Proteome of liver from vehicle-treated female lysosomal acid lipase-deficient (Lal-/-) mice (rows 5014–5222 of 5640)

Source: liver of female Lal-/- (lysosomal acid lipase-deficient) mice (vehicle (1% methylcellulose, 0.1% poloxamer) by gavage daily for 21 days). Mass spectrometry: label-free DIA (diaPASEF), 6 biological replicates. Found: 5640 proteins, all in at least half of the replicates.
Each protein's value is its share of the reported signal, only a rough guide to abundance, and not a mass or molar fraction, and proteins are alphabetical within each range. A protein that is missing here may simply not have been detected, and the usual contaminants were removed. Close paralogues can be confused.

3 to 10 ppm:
Gene,Protein id,Description
Adck1,Q9D0L4,AarF domain-containing protein kinase 1
Ahr,P30561,Aryl hydrocarbon receptor
Ahsa2,Q8N9S3,Activator of 90 kDa heat shock protein ATPase homolog 2
Alg1,Q921Q3,Chitobiosyldiphosphodolichol beta-mannosyltransferase
Alg10b,Q3UGP8,"Dol-P-Glc:Glc(2)Man(9)GlcNAc(2)-PP-Dol alpha-1,2-glucosyltransferase"
Alkbh3,Q8K1E6,Alpha-ketoglutarate-dependent dioxygenase alkB homolog 3
Angptl3,Q9R182,Angiopoietin-related protein 3
Aplp2,Q06335,Amyloid beta precursor like protein 2
Arhgap21,Q6DFV3,Rho GTPase-activating protein 21
Arhgef37,A1IGU4,Rho guanine nucleotide exchange factor 37
Arid1a,A2BH40,AT-rich interactive domain-containing protein 1A
Ascc1,Q9D8Z1,Activating signal cointegrator 1 complex subunit 1
Atg2b,Q80XK6,Autophagy-related protein 2 homolog B
Atp11a,P98197,Phospholipid-transporting ATPase IH
Atp13a2,Q9CTG6,Polyamine-transporting ATPase 13A2
Atp6ap2,Q9CYN9,Renin receptor
Atp6v0a2,P15920,V-type proton ATPase 116 kDa subunit a 2
Atpaf1,Q811I0,ATP synthase mitochondrial F1 complex assembly factor 1
Bltp3b,A2RSJ4,Bridge-like lipid transfer protein family member 3B
Cacna2d1,O08532,Voltage-dependent calcium channel subunit alpha-2/delta-1
Cant1,Q8VCF1,Soluble calcium-activated nucleotidase 1
Carmil1,Q6EDY6,F-actin-uncapping protein LRRC16A
Cbfb,Q08024,Core-binding factor subunit beta
Ccdc127,Q3TC33,Coiled-coil domain-containing protein 127
Cdk17,Q8K0D0,Cyclin-dependent kinase 17
Cdk7,Q03147,Cyclin-dependent kinase 7
Cfd,P03953,Complement factor D
Chst14,Q80V53,Carbohydrate sulfotransferase 14
Clec2d,Q91V08,C-type lectin domain family 2 member D
Cnot10,Q8BH15,CCR4-NOT transcription complex subunit 10
Cops7b,Q8BV13,COP9 signalosome complex subunit 7b
Coq8b,Q566J8,"Atypical kinase COQ8B, mitochondrial"
Cradd,O88843,Death domain-containing protein CRADD
Crbn,Q8C7D2,Protein cereblon
Ctif,Q6PEE2,CBP80/20-dependent translation initiation factor
Cwc27,Q3TKY6,Spliceosome-associated protein CWC27 homolog
Ddx31,Q6NZQ2,ATP-dependent DNA helicase DDX31
Ddx51,Q6P9R1,ATP-dependent RNA helicase DDX51
Dennd2b,Q924W7,DENN domain-containing protein 2B
Dennd6a,Q8BH65,Protein DENND6A
Dhrs13,Q5SS80,Dehydrogenase/reductase SDR family member 13
Dis3l,Q8C0S1,DIS3-like exonuclease 1
Dlg3,P70175,Disks large homolog 3
Dnajb9,Q9QYI6,DnaJ homolog subfamily B member 9
Dnm1,P39053,Dynamin-1
Dnmbp,Q6TXD4,Dynamin-binding protein
Dstyk,Q6XUX1,Dual serine/threonine and tyrosine protein kinase
Dyrk1a,Q61214,Dual specificity tyrosine-phosphorylation-regulated kinase 1A
Ear2,P97425,Eosinophil cationic protein 2
Efnb1,P52795,Ephrin-B1
Egln1,Q91YE3,Egl nine homolog 1
Eif4ebp2,P70445,Eukaryotic translation initiation factor 4E-binding protein 2
Emc10,Q3TAS6,ER membrane protein complex subunit 10
Ensa,P60840,Alpha-endosulfine
Exog,Q8C163,"Nuclease EXOG, mitochondrial"
Exosc2,Q8VBV3,Exosome complex component RRP4
Exosc3,Q7TQK4,Exosome complex component RRP40
Fam20b,Q8VCS3,Glycosaminoglycan xylosylkinase
Fam76b,Q80XP8,Protein FAM76B
Fas,P25446,Tumor necrosis factor receptor superfamily member 6
Fbxl8,Q8CIG9,F-box/LRR-repeat protein 8
Fbxo7,Q3U7U3,F-box only protein 7
Fer,P70451,Tyrosine-protein kinase Fer
Ferry3,Q91YN0,FERRY endosomal RAB5 effector complex subunit 3
Gas6,Q61592,Growth arrest-specific protein 6
Gatad2b,Q8VHR5,Transcriptional repressor p66-beta
Gatb,Q99JT1,"Glutamyl-tRNA(Gln) amidotransferase subunit B, mitochondrial"
Gbgt1,Q8VI38,"Globoside alpha-1,3-N-acetylgalactosaminyltransferase 1"
Gemin5,Q8BX17,Gem-associated protein 5
Gipc1,Q9Z0G0,PDZ domain-containing protein GIPC1
Gnpat,P98192,Dihydroxyacetone phosphate acyltransferase
Gosr1,O88630,Golgi SNAP receptor complex member 1
Gpat4,Q8K2C8,Glycerol-3-phosphate acyltransferase 4
Grwd1,Q810D6,Glutamate-rich WD repeat-containing protein 1
Gtf3c2,Q8BL74,General transcription factor 3C polypeptide 2
Gtpbp3,Q923K4,"5-taurinomethyluridine-[tRNA] synthase subunit GTPB3, mitochondrial"
Heph,Q9Z0Z4,Hephaestin
Hgh1,Q8C3I8,Protein HGH1 homolog
Hkdc1,Q91W97,Hexokinase HKDC1
Ibtk,Q6ZPR6,Inhibitor of Bruton tyrosine kinase
Icmt,Q9EQK7,Protein-S-isoprenylcysteine O-methyltransferase
Igkv9-120,P01639,Immunoglobulin kappa chain variable 9-120
Il6st,Q00560,Interleukin-6 receptor subunit beta
Inpp4a,Q9EPW0,Inositol polyphosphate-4-phosphatase type I A
Inpp5a,Q7TNC9,Inositol polyphosphate-5-phosphatase A
Ints8,Q80V86,Integrator complex subunit 8
Ipo11,Q8K2V6,Importin-11
Itfg1,Q99KW9,T-cell immunomodulatory protein
Itpr3,P70227,"Inositol 1,4,5-trisphosphate-gated calcium channel ITPR3"
Kifap3,P70188,Kinesin-associated protein 3
Kin,Q8K339,DNA/RNA-binding protein KIN17
Kpna6,O35345,Importin subunit alpha-7
Lamtor5,Q9D1L9,Ragulator complex protein LAMTOR5
Las1l,A2BE28,Ribosomal biogenesis protein LAS1L
Ldlr,P35951,Low-density lipoprotein receptor
Lin9,Q8C735,Protein lin-9 homolog
Llgl1,Q80Y17,Lethal(2) giant larvae protein homolog 1
Lmbrd1,Q8K0B2,Lysosomal cobalamin transport escort protein LMBD1
Lmf2,Q8C3X8,Lipase maturation factor 2
Lpin1,Q91ZP3,Phosphatidate phosphatase LPIN1
Lrsam1,Q80ZI6,E3 ubiquitin-protein ligase LRSAM1
Ly6d,P35459,Lymphocyte antigen 6D
Map3k2,Q61083,Mitogen-activated protein kinase kinase kinase 2
Map4k5,Q8BPM2,Mitogen-activated protein kinase kinase kinase kinase 5
Mars2,Q499X9,"Methionine--tRNA ligase, mitochondrial"
Med1,Q925J9,Mediator of RNA polymerase II transcription subunit 1
Med25,Q8VCB2,Mediator of RNA polymerase II transcription subunit 25
Mfsd3,Q5U419,Major facilitator superfamily domain-containing protein 3
Morc3,F7BJB9,MORC family CW-type zinc finger protein 3
Mospd1,Q8VEL0,Motile sperm domain-containing protein 1
Mphosph10,Q810V0,U3 small nucleolar ribonucleoprotein protein MPP10
Naa16,Q9DBB4,"N-alpha-acetyltransferase 16, NatA auxiliary subunit"
Ndst1,Q3UHN9,Bifunctional heparan sulfate N-deacetylase/N-sulfotransferase 1
Ndufaf3,Q9JKL4,NADH dehydrogenase [ubiquinone] 1 alpha subcomplex assembly factor 3
Nfatc1,O88942,"Nuclear factor of activated T-cells, cytoplasmic 1"
Nhsl3,A2A7S8,NHS-like protein 3
Nip7,Q9CXK8,60S ribosome subunit biogenesis protein NIP7 homolog
Nle1,Q8VEJ4,Notchless protein homolog 1
Nol9,Q3TZX8,Polynucleotide 5'-hydroxyl-kinase NOL9
Ntmt1,Q8R2U4,N-terminal Xaa-Pro-Lys N-methyltransferase 1
Nubpl,Q9CWD8,Iron-sulfur cluster transfer protein NUBPL
Nvl,Q9DBY8,Nuclear valosin-containing protein-like
Osbpl2,Q8BX94,Oxysterol-binding protein-related protein 2
Osbpl3,Q9DBS9,Oxysterol-binding protein-related protein 3
Pdpk1,Q9Z2A0,3-phosphoinositide-dependent protein kinase 1
Phldb2,Q8K1N2,Pleckstrin homology-like domain family B member 2
Pip5k1a,P70182,Phosphatidylinositol 4-phosphate 5-kinase type-1 alpha
Plcg1,Q62077,"1-phosphatidylinositol 4,5-bisphosphate phosphodiesterase gamma-1"
Plekho1,Q9JIY0,Pleckstrin homology domain-containing family O member 1
Plxnc1,Q9QZC2,Plexin-C1
Ppil3,Q9D6L8,Peptidyl-prolyl cis-trans isomerase-like 3
Ppil4,Q9CXG3,Peptidyl-prolyl cis-trans isomerase-like 4
Ppp1r14a,Q91VC7,Protein phosphatase 1 regulatory subunit 14A
Ppp2r1b,Q7TNP2,Serine/threonine-protein phosphatase 2A 65 kDa regulatory subunit A beta isoform
Prkar2b,P31324,cAMP-dependent protein kinase type II-beta regulatory subunit
Prkca,P20444,Protein kinase C alpha type
Prkd2,Q8BZ03,Serine/threonine-protein kinase D2
Prkx,Q922R0,cAMP-dependent protein kinase catalytic subunit PRKX
Psme3ip1,Q91WE2,PSME3-interacting protein
Ptprf,A2A8L5,Receptor-type tyrosine-protein phosphatase F
Pxdn,Q3UQ28,Peroxidasin homolog
Q8BN57,Q8BN57,Protein C3orf33 homolog
Qtrt2,B8ZXI1,Queuine tRNA-ribosyltransferase accessory subunit 2
Rab3ip,Q68EF0,Rab-3A-interacting protein
Rabgap1l,A6H6A9,Rab GTPase-activating protein 1-like
Rapgef5,Q8C0Q9,Rap guanine nucleotide exchange factor 5
Relch,Q148V7,RAB11-binding protein RELCH
Reln,Q60841,Reelin
Rnf135,Q9CWS1,E3 ubiquitin-protein ligase RNF135
Rrp1b,Q91YK2,Ribosomal RNA processing protein 1 homolog B
Rrp9,Q91WM3,U3 small nucleolar RNA-interacting protein 2
Rsrc1,Q9DBU6,Serine/Arginine-related protein 53
Rtf2,Q99K95,Replication termination factor 2
Sap30bp,Q02614,SAP30-binding protein
Serinc1,Q9QZI8,Serine incorporator 1
Sgpp1,Q9JI99,Sphingosine-1-phosphate phosphatase 1
Sh2b1,Q91ZM2,SH2B adapter protein 1
Sh3pxd2a,O89032,SH3 and PX domain-containing protein 2A
Slc44a3,Q921V7,Choline transporter-like protein 3
Slc9a1,Q61165,Sodium/hydrogen exchanger 1
Slc9a9,Q8BZ00,Sodium/hydrogen exchanger 9
Smarcad1,Q04692,SWI/SNF-related matrix-associated actin-dependent regulator of chromatin subfamily A containing DEAD/H box 1
Snx30,Q8CE50,Sorting nexin-30
Sox4/Sox11,Q06831,Transcription factor SOX-4
Sp1,O89090,Transcription factor Sp1
Specc1l,Q2KN98,Cytospin-A
Sphk1,Q8CI15,Sphingosine kinase 1
Stk17b,Q8BG48,Serine/threonine-protein kinase 17B
Surf6,P70279,Surfeit locus protein 6
Szrd1,Q6NXN1,SUZ RNA-binding domain-containing
Tax1bp1,Q3UKC1,Tax1-binding protein 1 homolog
Tbck,Q8BM85,TBC domain-containing protein kinase-like protein
Tceal5,Q8CCT4,Transcription elongation factor A protein-like 5
Tfip11,Q9ERA6,Tuftelin-interacting protein 11
Tgs1,Q923W1,Trimethylguanosine synthase
Timm10b,Q9WV96,Mitochondrial import inner membrane translocase subunit Tim10 B
Timmdc1,Q8BUY5,"Complex I assembly factor TIMMDC1, mitochondrial"
Tle3,Q08122,Transducin-like enhancer protein 3
Tle5,P63002,TLE family member 5
Tma7,Q8K003,Translation machinery-associated protein 7
Tmem177,Q8BPE4,Transmembrane protein 177
Tmem209,Q8BRG8,Transmembrane protein 209
Tmem223,Q9CQE2,Transmembrane protein 223
Tmod1,P49813,Tropomodulin-1
Triap1,Q9D8Z2,TP53-regulated inhibitor of apoptosis 1
Trim33,Q99PP7,E3 ubiquitin-protein ligase TRIM33
Trmt11,Q9CWH5,tRNA (guanine(10)-N(2))-methyltransferase TRMT11
Trmt1l,A2RSY6,tRNA (guanine(27)-N(2))-dimethyltransferase
Trmt6,Q8CE96,tRNA (adenine(58)-N(1))-methyltransferase non-catalytic subunit TRM6
Tspan31,Q9CQ88,Tetraspanin-31
Ttc39b,Q8BYY4,Tetratricopeptide repeat protein 39B
Ttl,P38585,Tubulin--tyrosine ligase
Ubap2,Q91VX2,Ubiquitin-associated protein 2
Ube2e3/Ube2e2,P52483,Ubiquitin-conjugating enzyme E2 E3
Ube2j2,Q6P073,Ubiquitin-conjugating enzyme E2 J2
Ubl7,Q91W67,Ubiquitin-like protein 7
Ubr2,Q6WKZ8,E3 ubiquitin-protein ligase UBR2
Ubr3,Q5U430,E3 ubiquitin-protein ligase UBR3
Uchl1,Q9R0P9,Ubiquitin carboxyl-terminal hydrolase isozyme L1
Usp40,Q8BWR4,Ubiquitin carboxyl-terminal hydrolase 40
Utp20,Q5XG71,Small subunit processome component 20 homolog
Virma,A2AIV2,Protein virilizer homolog
Vps37a,Q8CHS8,Vacuolar protein sorting-associated protein 37A
Ylpm1,Q9R0I7,YLP motif-containing protein 1
Zbtb20,Q8K0L9,Zinc finger and BTB domain-containing protein 20
Zbtb8os,Q505B7,Protein archease
Znf22,Q9ERU3,Zinc finger protein 22
Znf511,Q6P0X2,Zinc finger protein 511
Zranb2,Q9R020,Zinc finger Ran-binding domain-containing protein 2